# ATG12 knockout versus wild-type human induced neurons at day 20 (1 to 254 of 509)

ATG12 is conjugated to ATG5 and, with ATG16L1, drives the lipidation of LC3/GABARAP proteins that builds autophagosomes. Its loss blocks macroautophagy, so proteins normally degraded that way build up. Wild-type and ATG12-knockout H9 stem cells were converted into induced neurons and harvested on day 20 of differentiation.

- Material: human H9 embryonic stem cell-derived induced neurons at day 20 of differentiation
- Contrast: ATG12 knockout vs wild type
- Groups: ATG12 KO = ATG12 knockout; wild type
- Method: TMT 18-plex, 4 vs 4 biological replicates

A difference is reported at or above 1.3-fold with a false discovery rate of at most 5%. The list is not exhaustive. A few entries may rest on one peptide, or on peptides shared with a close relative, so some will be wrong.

Of 6076 proteins tested, 419 were higher and 90 lower in “ATG12 KO” than in “wild type”.

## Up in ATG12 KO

| Gene name | Protein id | Description | Fold change |
| --- | --- | --- | --- |
| CALCOCO1 | Q9P1Z2 | Calcium-binding and coiled-coil domain-containing protein 1 | 6.7× |
| PRKAR1A | P10644 | cAMP-dependent protein kinase type I-alpha regulatory subunit | 6.3× |
| CEP131 | Q9UPN4 | Centrosomal protein of 131 kDa | 5.5× |
| AKAP11 | Q9UKA4 | A-kinase anchor protein 11 | 4.8× |
| GABARAPL2 | P60520 | Gamma-aminobutyric acid receptor-associated protein-like 2 | 3× |
| TAX1BP1 | Q86VP1 | Tax1-binding protein 1 | 2.9× |
| TBC1D25 | Q3MII6 | TBC1 domain family member 25 | 2.8× |
| PCDHGB7 | Q9Y5F8 | Protocadherin gamma-B7 | 2.8× |
| SQSTM1 | Q13501 | Sequestosome-1 | 2.6× |
| CALCOCO2 | Q13137 | Calcium-binding and coiled-coil domain-containing protein 2 | 2.6× |
| PCM1 | Q15154 | Pericentriolar material 1 protein | 2.5× |
| ATG2A | Q2TAZ0 | Autophagy-related protein 2 homolog A | 2.3× |
| FSTL1 | Q12841 | Follistatin-related protein 1 | 2.3× |
| SLC35B2 | Q8TB61 | Adenosine 3'-phospho 5'-phosphosulfate transporter 1 | 2.2× |
| UST | Q9Y2C2 | Uronyl 2-sulfotransferase | 2.2× |
| MOSPD3 | O75425 | Motile sperm domain-containing protein 3 | 2.1× |
| REEP3 | Q6NUK4 | Receptor expression-enhancing protein 3 | 2.1× |
| PTGS1 | P23219 | Prostaglandin G/H synthase 1 | 2× |
| RETREG3 | Q86VR2 | Reticulophagy regulator 3 | 2× |
| TM9SF4 | Q92544 | Transmembrane 9 superfamily member 4 | 2× |
| PBXIP1 | Q96AQ6 | Pre-B-cell leukemia transcription factor-interacting protein 1 | 2× |
| YIPF3 | Q9GZM5 | Protein YIPF3 | 2× |
| SYAP1 | Q96A49 | Synapse-associated protein 1 | 2× |
| LDAF1 | Q96B96 | Lipid droplet assembly factor 1 | 2× |
| SPOCK2 | Q92563 | Testican-2 | 2× |
| BPNT2 | Q9NX62 | Golgi-resident adenosine 3',5'-bisphosphate 3'-phosphatase | 2× |
| PRKACB | P22694 | cAMP-dependent protein kinase catalytic subunit beta | 1.9× |
| IRGQ | Q8WZA9 | Immunity-related GTPase family Q protein | 1.9× |
| ACTG1 | K7EM38 | K7EM38_HUMAN Actin, cytoplasmic 2, N-terminally processed | 1.9× |
| B3GLCT | Q6Y288 | Beta-1,3-glucosyltransferase | 1.9× |
| BSCL2 | Q96G97 | Seipin | 1.8× |
| ATL3 | Q6DD88 | Atlastin-3 | 1.8× |
| SERPINH1 | P50454 | Serpin H1 | 1.8× |
| TMEM120B | A0PK00 | Transmembrane protein 120B | 1.8× |
| PRUNE2 | Q8WUY3 | Protein prune homolog 2 | 1.8× |
| TMEM115 | Q12893 | Transmembrane protein 115 | 1.8× |
| PRKACA | P17612 | cAMP-dependent protein kinase catalytic subunit alpha | 1.8× |
| GOLM2 | Q6P4E1 | Protein GOLM2 | 1.8× |
| ATG9A | Q7Z3C6 | Autophagy-related protein 9A | 1.8× |
| HS2ST1 | Q7LGA3 | Heparan sulfate 2-O-sulfotransferase 1 | 1.7× |
| HSD17B4 | P51659 | Peroxisomal multifunctional enzyme type 2 | 1.7× |
| SEC62 | Q99442 | Translocation protein SEC62 | 1.7× |
| AVL9 | Q8NBF6 | Late secretory pathway protein AVL9 homolog | 1.7× |
| ERLIN1 | O75477 | Erlin-1 | 1.7× |
| DDHD2 | O94830 | Triacylglycerol hydrolase DDHD2 | 1.7× |
| TEX264 | Q9Y6I9 | Testis-expressed protein 264 | 1.7× |
| PDIA6 | Q15084 | Protein disulfide-isomerase A6 | 1.7× |
| TMEM97 | Q5BJF2 | Sigma intracellular receptor 2 | 1.7× |
| INPP5K | Q9BT40 | Inositol polyphosphate 5-phosphatase K | 1.7× |
| BBS4 | Q96RK4 | BBSome complex member BBS4 | 1.7× |
| GOLIM4 | O00461 | Golgi integral membrane protein 4 | 1.7× |
| SLC1A5 | Q15758 | Neutral amino acid transporter B(0) | 1.7× |
| GOLPH3 | Q9H4A6 | Golgi phosphoprotein 3 | 1.7× |
| ARFRP1 | Q13795 | ADP-ribosylation factor-related protein 1 | 1.7× |
| CALU | O43852 | Calumenin | 1.7× |
| RCN1 | Q15293 | Reticulocalbin-1 | 1.7× |
| UNC45B | Q8IWX7 | Protein unc-45 homolog B | 1.7× |
| NENF | Q9UMX5 | Neudesin | 1.7× |
| TM9SF2 | Q99805 | Transmembrane 9 superfamily member 2 | 1.7× |
| FYCO1 | Q9BQS8 | FYVE and coiled-coil domain-containing protein 1 | 1.7× |
| ERLIN2 | O94905 | Erlin-2 | 1.7× |
| EPHX1 | P07099 | Epoxide hydrolase 1 | 1.7× |
| POGLUT3 | Q7Z4H8 | Protein O-glucosyltransferase 3 | 1.7× |
| NCOA4 | Q13772 | Nuclear receptor coactivator 4 | 1.6× |
| FAM3C | Q92520 | Protein FAM3C | 1.6× |
| KIAA2013 | Q8IYS2 | Uncharacterized protein KIAA2013 | 1.6× |
| RCN3 | Q96D15 | Reticulocalbin-3 | 1.6× |
| CA4 | P22748 | Carbonic anhydrase 4 | 1.6× |
| H6PD | O95479 | GDH/6PGL endoplasmic bifunctional protein | 1.6× |
| DAGLB | Q8NCG7 | Diacylglycerol lipase-beta | 1.6× |
| IQGAP1 | P46940 | Ras GTPase-activating-like protein IQGAP1 | 1.6× |
| GOLPH3L | Q9H4A5 | Golgi phosphoprotein 3-like | 1.6× |
| BSDC1 | Q9NW68 | BSD domain-containing protein 1 | 1.6× |
| ANO10 | Q9NW15 | Anoctamin-10 | 1.6× |
| C19orf25 | Q9UFG5 | UPF0449 protein C19orf25 | 1.6× |
| TMEM205 | Q6UW68 | Transmembrane protein 205 | 1.6× |
| TMF1 | P82094 | TATA element modulatory factor | 1.6× |
| TMEM165 | Q9HC07 | Putative divalent cation/proton antiporter TMEM165 | 1.6× |
| ERP29 | P30040 | Endoplasmic reticulum resident protein 29 | 1.6× |
| ACAA1 | P09110 | 3-ketoacyl-CoA thiolase, peroxisomal | 1.6× |
| GLG1 | Q92896 | Golgi apparatus protein 1 | 1.6× |
| TMEM245 | Q9H330 | Transmembrane protein 245 | 1.6× |
| MESD | Q14696 | LRP chaperone MESD | 1.6× |
| PGRMC1 | O00264 | Membrane-associated progesterone receptor component 1 | 1.6× |
| HSPA2 | P54652 | Heat shock-related 70 kDa protein 2 | 1.6× |
| TFRC | P02786 | Transferrin receptor protein 1 | 1.6× |
| THEM6 | Q8WUY1 | Protein THEM6 | 1.6× |
| TXNDC5 | Q8NBS9 | Thioredoxin domain-containing protein 5 | 1.6× |
| ANXA6 | A6NN80 | A6NN80_HUMAN Annexin | 1.6× |
| ZDHHC13 | Q8IUH4 | Palmitoyltransferase ZDHHC13 | 1.6× |
| GPX8 | Q8TED1 | Probable glutathione peroxidase 8 | 1.6× |
| APMAP | Q9HDC9 | Adipocyte plasma membrane-associated protein | 1.6× |
| RETREG2 | Q8NC44 | Reticulophagy regulator 2 | 1.6× |
| REEP2 | Q9BRK0 | Receptor expression-enhancing protein 2 | 1.6× |
| POFUT1 | Q9H488 | GDP-fucose protein O-fucosyltransferase 1 | 1.6× |
| ASS1 | P00966 | Argininosuccinate synthase | 1.6× |
| NSMAF | Q92636 | Protein FAN | 1.6× |
| DDRGK1 | Q96HY6 | DDRGK domain-containing protein 1 | 1.6× |
| B4GALT4 | O60513 | Beta-1,4-galactosyltransferase 4 | 1.6× |
| PTPN9 | P43378 | Tyrosine-protein phosphatase non-receptor type 9 | 1.6× |
| C17orf75 | Q9HAS0 | Protein Njmu-R1 | 1.5× |
| REEP5 | Q00765 | Receptor expression-enhancing protein 5 | 1.5× |
| PHGDH | O43175 | D-3-phosphoglycerate dehydrogenase | 1.5× |
| RAB6C | Q9H0N0 | Ras-related protein Rab-6C | 1.5× |
| QSOX2 | Q6ZRP7 | Sulfhydryl oxidase 2 | 1.5× |
| SGPL1 | O95470 | Sphingosine-1-phosphate lyase 1 | 1.5× |
| CNPY3 | Q9BT09 | Protein canopy homolog 3 | 1.5× |
| LRPAP1 | P30533 | Alpha-2-macroglobulin receptor-associated protein | 1.5× |
| ODR4 | Q5SWX8 | Protein odr-4 homolog | 1.5× |
| ARHGAP1 | Q07960 | Rho GTPase-activating protein 1 | 1.5× |
| NEK9 | Q8TD19 | Serine/threonine-protein kinase Nek9 | 1.5× |
| P4HB | P07237 | Protein disulfide-isomerase | 1.5× |
| TPRG1L | Q5T0D9 | Tumor protein p63-regulated gene 1-like protein | 1.5× |
| WDFY3 | Q8IZQ1 | WD repeat and FYVE domain-containing protein 3 | 1.5× |
| PRKCSH | K7ELL7 | K7ELL7_HUMAN Glucosidase 2 subunit beta | 1.5× |
| RCN2 | Q14257 | Reticulocalbin-2 | 1.5× |
| PON2 | Q15165 | Serum paraoxonase/arylesterase 2 | 1.5× |
| ANXA6 | P08133 | Annexin A6 | 1.5× |
| PGAP1 | Q75T13 | GPI inositol-deacylase | 1.5× |
| CRTAP | O75718 | Cartilage-associated protein | 1.5× |
| MAN2A1 | Q16706 | Alpha-mannosidase 2 | 1.5× |
| CYB5B | O43169 | Cytochrome b5 type B | 1.5× |
| ACOX3 | O15254 | Peroxisomal acyl-coenzyme A oxidase 3 | 1.5× |
| TACC2 | O95359 | Transforming acidic coiled-coil-containing protein 2 | 1.5× |
| MRC2 | Q9UBG0 | C-type mannose receptor 2 | 1.5× |
| FKBP14 | Q9NWM8 | Peptidyl-prolyl cis-trans isomerase FKBP14 | 1.5× |
| GALNT7 | Q86SF2 | N-acetylgalactosaminyltransferase 7 | 1.5× |
| TGOLN2 | O43493 | Trans-Golgi network integral membrane protein 2 | 1.5× |
| GREM2 | Q9H772 | Gremlin-2 | 1.5× |
| GLT8D1 | Q68CQ7 | Glycosyltransferase 8 domain-containing protein 1 | 1.5× |
| MXRA7 | P84157 | Matrix-remodeling-associated protein 7 | 1.5× |
| S100A1 | P23297 | Protein S100-A1 | 1.5× |
| GLCE | O94923 | D-glucuronyl C5-epimerase | 1.5× |
| FKBP10 | Q96AY3 | Peptidyl-prolyl cis-trans isomerase FKBP10 | 1.5× |
| ABCD3 | P28288 | ATP-binding cassette sub-family D member 3 | 1.5× |
| BBS1 | Q8NFJ9 | BBSome complex member BBS1 | 1.5× |
| UGGT1 | Q9NYU2 | UDP-glucose:glycoprotein glucosyltransferase 1 | 1.5× |
| ATL1 | Q8WXF7 | Atlastin-1 | 1.5× |
| CDK5RAP3 | Q96JB5 | CDK5 regulatory subunit-associated protein 3 | 1.5× |
| DHCR7 | Q9UBM7 | 7-dehydrocholesterol reductase | 1.5× |
| TGFB2 | P61812 | Transforming growth factor beta-2 proprotein | 1.5× |
| IER3IP1 | Q9Y5U9 | Immediate early response 3-interacting protein 1 | 1.5× |
| GANAB | Q14697 | Neutral alpha-glucosidase AB | 1.5× |
| TM9SF3 | Q9HD45 | Transmembrane 9 superfamily member 3 | 1.5× |
| NSDHL | Q15738 | Sterol-4-alpha-carboxylate 3-dehydrogenase, decarboxylating | 1.5× |
| POGLUT1 | Q8NBL1 | Protein O-glucosyltransferase 1 | 1.5× |
| NBAS | A2RRP1 | NBAS subunit of NRZ tethering complex | 1.5× |
| P3H1 | Q32P28 | Prolyl 3-hydroxylase 1 | 1.5× |
| M6PR | P20645 | Cation-dependent mannose-6-phosphate receptor | 1.5× |
| RNF170 | Q96K19 | E3 ubiquitin-protein ligase RNF170 | 1.5× |
| ERO1A | Q96HE7 | ERO1-like protein alpha | 1.5× |
| AGPAT4 | Q9NRZ5 | 1-acyl-sn-glycerol-3-phosphate acyltransferase delta | 1.5× |
| MINPP1 | Q9UNW1 | Multiple inositol polyphosphate phosphatase 1 | 1.5× |
| DNAJB11 | Q9UBS4 | DnaJ homolog subfamily B member 11 | 1.5× |
| HSP90B1 | P14625 | Endoplasmin | 1.5× |
| SAR1B | Q9Y6B6 | Small COPII coat GTPase SAR1B | 1.5× |
| GALNT17 | Q6IS24 | Polypeptide N-acetylgalactosaminyltransferase 17 | 1.5× |
| ENTPD4 | Q9Y227 | Ectonucleoside triphosphate diphosphohydrolase 4 | 1.5× |
| WDR45 | Q9Y484 | WD repeat domain phosphoinositide-interacting protein 4 | 1.5× |
| RAB30 | Q15771 | Ras-related protein Rab-30 | 1.5× |
| AK4 | P27144 | Adenylate kinase 4, mitochondrial | 1.5× |
| NPTX2 | P47972 | Neuronal pentraxin-2 | 1.5× |
| TOR1A | O14656 | Torsin-1A | 1.5× |
| EI24 | O14681 | Etoposide-induced protein 2.4 homolog | 1.5× |

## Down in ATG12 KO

| Gene | Accession | Protein name | Fold change |
| --- | --- | --- | --- |
| ATG16L1 | Q676U5 | Autophagy-related protein 16-1 | 3.1× |
| ATG5 | Q9H1Y0 | Autophagy protein 5 | 2.2× |
| LGALS3 | P17931 | Galectin-3 | 1.8× |
| BASP1 | P80723 | Brain acid soluble protein 1 | 1.7× |
| RB1CC1 | Q8TDY2 | RB1-inducible coiled-coil protein 1 | 1.6× |
| GPR50 | Q13585 | Melatonin-related receptor | 1.6× |
| ISL2 | Q96A47 | Insulin gene enhancer protein ISL-2 | 1.6× |
| MEF2A | Q02078 | Myocyte-specific enhancer factor 2A | 1.6× |
| UNC5D | Q6UXZ4 | Netrin receptor UNC5D | 1.5× |
| ONECUT2 | O95948 | One cut domain family member 2 | 1.5× |
| IRX1 | P78414 | Iroquois-class homeodomain protein IRX-1 | 1.5× |
| TLE1 | Q04724 | Transducin-like enhancer protein 1 | 1.4× |
| ZNF385D | Q9H6B1 | Zinc finger protein 385D | 1.4× |
| GAS2 | O43903 | Growth arrest-specific protein 2 | 1.4× |
| SOX4 | Q06945 | Transcription factor SOX-4 | 1.4× |
| GABPA | Q06546 | GA-binding protein alpha chain | 1.4× |
| PDXDC1 | Q6P996 | Pyridoxal-dependent decarboxylase domain-containing protein 1 | 1.4× |
| OPTN | Q96CV9 | Optineurin | 1.4× |
| FHDC1 | Q9C0D6 | FH2 domain-containing protein 1 | 1.4× |
| NEFL | P07196 | Neurofilament light polypeptide | 1.4× |
| STX17 | P56962 | Syntaxin-17 | 1.4× |
| ZNF24 | P17028 | Zinc finger protein 24 | 1.4× |
| HNRNPA2B1 | P22626 | Heterogeneous nuclear ribonucleoproteins A2/B1 | 1.4× |
| PPT1 | P50897 | Palmitoyl-protein thioesterase 1 | 1.4× |
| SOX5 | F5H0I3 | F5H0I3_HUMAN Transcription factor SOX-5 | 1.4× |
| ESRRB | O95718 | Steroid hormone receptor ERR2 | 1.4× |
| FAM32A | Q9Y421 | Protein FAM32A | 1.4× |
| EDC4 | Q6P2E9 | Enhancer of mRNA-decapping protein 4 | 1.4× |
| PWWP2A | Q96N64 | PWWP domain-containing protein 2A | 1.4× |
| SLC1A2 | P43004 | Excitatory amino acid transporter 2 | 1.4× |
| C5orf24 | Q7Z6I8 | UPF0461 protein C5orf24 | 1.4× |
| ATP2B2 | Q01814 | Plasma membrane calcium-transporting ATPase 2 | 1.4× |
| PCDHA6 | Q9UN73 | Protocadherin alpha-6 | 1.4× |
| DCC | P43146 | Netrin receptor DCC | 1.4× |
| GOLGB1 | Q14789 | Golgin subfamily B member 1 | 1.4× |
| MME | P08473 | Neprilysin | 1.4× |
| BCL7A | Q4VC05 | B-cell CLL/lymphoma 7 protein family member A | 1.4× |
| RAB2A | P61019 | Ras-related protein Rab-2A | 1.4× |
| HNRNPA0 | Q13151 | Heterogeneous nuclear ribonucleoprotein A0 | 1.4× |
| PEAK1 | Q9H792 | Inactive tyrosine-protein kinase PEAK1 | 1.4× |
| VIM | P08670 | Vimentin | 1.4× |
| RAB2B | Q8WUD1 | Ras-related protein Rab-2B | 1.4× |
| PCBP4 | P57723 | Poly(rC)-binding protein 4 | 1.4× |
| ONECUT3 | O60422 | One cut domain family member 3 | 1.4× |
| ZFYVE1 | Q9HBF4 | Zinc finger FYVE domain-containing protein 1 | 1.4× |
| PLPPR3 | Q6T4P5 | Phospholipid phosphatase-related protein type 3 | 1.3× |
| FYTTD1 | Q96QD9 | UAP56-interacting factor | 1.3× |
| COX5B | P10606 | Cytochrome c oxidase subunit 5B, mitochondrial | 1.3× |
| NTRK3 | Q16288 | NT-3 growth factor receptor | 1.3× |
| FAM171A2 | A8MVW0 | Protein FAM171A2 | 1.3× |
| IRF2BPL | Q9H1B7 | Probable E3 ubiquitin-protein ligase IRF2BPL | 1.3× |
| RSBN1 | Q5VWQ0 | Lysine-specific demethylase 9 | 1.3× |
| STRBP | Q96SI9 | Spermatid perinuclear RNA-binding protein | 1.3× |
| PQBP1 | O60828 | Polyglutamine-binding protein 1 | 1.3× |
| CNTN2 | Q02246 | Contactin-2 | 1.3× |
| ZNF326 | Q5BKZ1 | DBIRD complex subunit ZNF326 | 1.3× |
| DDX51 | Q8N8A6 | ATP-dependent RNA helicase DDX51 | 1.3× |
| RET | P07949 | Proto-oncogene tyrosine-protein kinase receptor Ret | 1.3× |
| ZNF593 | O00488 | Zinc finger protein 593 | 1.3× |
| NEFM | P07197 | Neurofilament medium polypeptide | 1.3× |
| PTBP2 | Q9UKA9 | Polypyrimidine tract-binding protein 2 | 1.3× |
| RBM10 | P98175 | RNA-binding protein 10 | 1.3× |
| POM121 | Q96HA1 | Nuclear envelope pore membrane protein POM 121 | 1.3× |
| SETD1A | O15047 | Histone-lysine N-methyltransferase SETD1A | 1.3× |
| SNAP25 | P60880 | Synaptosomal-associated protein 25 | 1.3× |
| BANP | Q8N9N5 | Protein BANP | 1.3× |
| NKAIN1 | Q4KMZ8 | Sodium/potassium-transporting ATPase subunit beta-1-interacting protein 1 | 1.3× |
| NDUFA4 | O00483 | Cytochrome c oxidase subunit NDUFA4 | 1.3× |
| ALYREF | Q86V81 | THO complex subunit 4 | 1.3× |
| SSBP2 | P81877 | Single-stranded DNA-binding protein 2 | 1.3× |
| IRF2BP2 | Q7Z5L9 | Interferon regulatory factor 2-binding protein 2 | 1.3× |
| NCAM2 | O15394 | Neural cell adhesion molecule 2 | 1.3× |
| ZC3H18 | Q86VM9 | Zinc finger CCCH domain-containing protein 18 | 1.3× |
| GPKOW | Q92917 | G-patch domain and KOW motifs-containing protein | 1.3× |
| GTF2F1 | P35269 | General transcription factor IIF subunit 1 | 1.3× |
| AKAP8 | O43823 | A-kinase anchor protein 8 | 1.3× |
| SNRPC | P09234 | U1 small nuclear ribonucleoprotein C | 1.3× |
| TRIM9 | Q9C026 | E3 ubiquitin-protein ligase TRIM9 | 1.3× |
| SPRED2 | Q7Z698 | Sprouty-related, EVH1 domain-containing protein 2 | 1.3× |
| NCOR2 | Q9Y618 | Nuclear receptor corepressor 2 | 1.3× |
| DES | P17661 | Desmin | 1.3× |
| RNASEH2B | Q5TBB1 | Ribonuclease H2 subunit B | 1.3× |
| PROX1 | Q92786 | Prospero homeobox protein 1 | 1.3× |
| INA | Q16352 | Alpha-internexin | 1.3× |
| GPR162 | Q16538 | Probable G-protein coupled receptor 162 | 1.3× |
| ZNF385A | Q96PM9 | Zinc finger protein 385A | 1.3× |
| CBARP | Q8N350 | Voltage-dependent calcium channel beta subunit-associated regulatory protein | 1.3× |
| METTL14 | Q9HCE5 | N(6)-adenosine-methyltransferase non-catalytic subunit METTL14 | 1.3× |
| GLYR1 | Q49A26 | Cytokine-like nuclear factor N-PAC | 1.3× |
| FAM171B | Q6P995 | Protein FAM171B | 1.3× |

The proteins that rise most are selective autophagy receptors and cargo: CALCOCO1, CALCOCO2, SQSTM1, TAX1BP1, GABARAPL2, the ER-phagy receptor RETREG3 (FAM134C), and the PKA RIα–AKAP11 complex. ATG5 and ATG16L1, which depend on ATG12 to form their complex, fall. Several neuronal transcription factors such as ISL2, ONECUT2, IRX1 and SOX4 are modestly lower; because a single knockout line is compared with the parental cells, this could reflect clonal or differentiation differences rather than autophagy itself.